== Chlamydomonas reinhardtii PSAE Photosystem I reaction center subunit IV, chloroplastic ==

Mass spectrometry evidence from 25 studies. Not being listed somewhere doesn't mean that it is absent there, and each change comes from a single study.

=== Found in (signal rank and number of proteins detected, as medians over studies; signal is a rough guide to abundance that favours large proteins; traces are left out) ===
cultured cells | #160 of 2300 (21 studies, middle half 71 to 390)

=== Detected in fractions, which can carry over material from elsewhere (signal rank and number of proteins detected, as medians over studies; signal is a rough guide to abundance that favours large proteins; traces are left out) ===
cultured cells, thylakoid membranes | #71 of 1300 (1 study)
chloroplasts, thylakoid membranes | #45 of 380 (1 study)
culture medium | #65 of 450 (1 study)
cultured cells, thylakoids | #150 of 2200 (1 study)

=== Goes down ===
Chlamydomonas reinhardtii cells grown photoautotrophically in TP medium (strains CC-124, CC-125 and CC-4375 IFT46::YFP); high light for 24 h vs normal light: 1.7x (n=12)